**CMP-N-acetylneuraminic acid**

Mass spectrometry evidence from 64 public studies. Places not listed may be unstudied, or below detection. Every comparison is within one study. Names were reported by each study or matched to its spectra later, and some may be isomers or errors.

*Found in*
liver (Mus musculus)	6 studies
gastrocnemius muscle (Mus musculus)	5 studies
lung (Mus musculus)	3 studies
blood plasma (Mus musculus)	3 studies
kidney (Mus musculus)	3 studies
heart (Mus musculus)	3 studies
bone marrow-derived macrophages (Mus musculus)	3 studies
A375 cells (Homo sapiens)	2 studies
spleen (Mus musculus)	2 studies
blood serum (Mus musculus)	2 studies
right ventricle (Rattus norvegicus)	2 studies
MDCK cells (Canis lupus familiaris)	1 study
larva (Danio rerio)	1 study
fibroblasts (Homo sapiens)	1 study
MCF7 cells (Homo sapiens)	1 study
NCI/ADR-RES cells (Homo sapiens)	1 study
HK-2 cells (Homo sapiens)	1 study
786-O cells (Homo sapiens)	1 study
786-M1A cells (Homo sapiens)	1 study
786-M2A cells (Homo sapiens)	1 study
fallopian tube epithelial cells (Homo sapiens)	1 study
ovarian cancer cells (Homo sapiens)	1 study
left ventricle (Homo sapiens)	1 study
cortical organoids (Homo sapiens)	1 study
skin-derived cells (Homo sapiens)	1 study
MDA-MB-453 cells (Homo sapiens)	1 study
lymphoblastoid cells (Homo sapiens)	1 study
iPSC-derived cardiomyocytes (Homo sapiens)	1 study
blood (Homo sapiens)	1 study
A375-VR cells (Homo sapiens)	1 study
IMR-90 cells (Homo sapiens)	1 study
red blood cells (Homo sapiens)	1 study
clear cell renal cell carcinoma (Homo sapiens)	1 study
kidney (Homo sapiens)	1 study
143B cells (Homo sapiens)	1 study
143B cells (Homo sapiens with Saccharomyces cerevisiae)	1 study
MDS-L cells (Homo sapiens)	1 study
gut (Mus musculus)	1 study
bone marrow (Mus musculus)	1 study
skeletal muscle (Mus musculus)	1 study
soft tissue sarcoma (Mus musculus)	1 study
podocytes (Mus musculus)	1 study
brown adipose tissue (Mus musculus)	1 study
CD4+ T cells (Mus musculus)	1 study
red blood cells (Mus musculus)	1 study
duodenum (Mus musculus)	1 study
brain (Mus musculus)	1 study
colon (Mus musculus)	1 study
skeletal muscle (tibialis anterior) (Mus musculus)	1 study
skeletal muscle (upper arm) (Mus musculus)	1 study
cecum (Mus musculus)	1 study
cecum (Mus musculus with microbial community)	1 study
intestinal epithelial cells (Mus musculus)	1 study
Fh1fl/fl cells (Mus musculus)	1 study
Fh1-/- cells (Mus musculus)	1 study
kidney epithelial cells (Mus musculus)	1 study
mesenchymal stem cells (Mus musculus)	1 study
cecal contents (Mus musculus)	1 study
blood CD8+ T cells (Mus musculus)	1 study
hippocampus (Mus musculus)	1 study
cultured kidney cells (Mus musculus)	1 study
colon mucosa (Mus musculus)	1 study
bone marrow-derived macrophages (Mus musculus with Escherichia coli)	1 study
Pfa1 cells (Mus musculus)	1 study
extensor digitorum longus muscle (Mus musculus)	1 study
soleus muscle (Mus musculus)	1 study
3T3-L1 cells (Mus musculus)	1 study
small cell lung cancer cells (Mus musculus)	1 study
hippocampus (Rattus norvegicus)	1 study
right atrium (Rattus norvegicus)	1 study
gut (microbial community with Mus musculus)	1 study

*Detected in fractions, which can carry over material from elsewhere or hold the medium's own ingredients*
mesenchymal stem cells, cytosol (Mus musculus)	1 study
mesenchymal stem cells, mitochondria (Mus musculus)	1 study

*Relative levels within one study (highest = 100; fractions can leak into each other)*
Mus musculus: lung 100, heart 59, kidney 38, liver 25

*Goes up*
iron dextran vs saline, not irradiated [blood plasma of mice]: 3.2x (n=4)
JX06 vs no JX06, both LPS-primed and ATP-stimulated [bone marrow-derived macrophages from mice, cultured with L929-conditioned medium]: 1.8x (n=4)
7 days hindlimb immobilization vs control [gastrocnemius muscle of 11-week-old male C57BL/6J mice]: 1.8x (n=4)
Dars2 knockout vs control, both Dars2 fl/fl mice given tamoxifen [intestinal epithelial cells from the proximal small intestine of adult Dars2 fl/fl mice]: 2.3x (n=8)
Berkeley sickle cell model vs wild type [liver of aged mice vs liver of aged C57BL/6 mice]: 2.1x (n=8)
Tug1 knockdown vs pLKO control [differentiated mouse podocyte cell line cells]: 2x (n=3)
Berkeley sickle cell disease model vs wild type [spleen of aged C57BL/6 mice]: 2x (n=8)

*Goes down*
MDI differentiation day 2 vs undifferentiated [mouse 3T3-L1 cells]: 1.9x (n=3)
vemurafenib-resistant vs parental [human A375 melanoma cells]: 3.3x (n=4)
LPS priming and ATP stimulation vs untreated [bone marrow-derived macrophages from mice, cultured with L929-conditioned medium]: 13x (n=4)
killed Citrobacter rodentium (4 h) vs untreated [bone marrow-derived macrophages from mice]: 2.1x (n=4)
FoxO1 transgenic vs wild type [gastrocnemius muscle of 11-week-old male C57BL/6J mice]: 1.9x (n=4)
7 Gy irradiation vs not irradiated, both iron-infused [spleen of mice]: 8.3x (n=5)
9 Gy irradiation vs not irradiated, both iron-infused [spleen of mice]: 5.3x (n=5)
10 Gy irradiation vs not irradiated, both iron-infused [spleen of mice]: 14x (n=5)
11 Gy irradiation vs not irradiated, both iron-infused [spleen of mice]: 3.1x (n=5)

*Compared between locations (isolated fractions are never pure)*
galea vs brain, day 3 post-infection [Mus musculus tissue homogenate supernatant]: 1.7x lower (n=5)
kidney vs heart [Mus musculus]: 2.1x lower (n=8)
liver vs heart [Mus musculus]: 2.5x lower (n=8)
lung vs heart [Mus musculus]: 1.7x higher (n=7)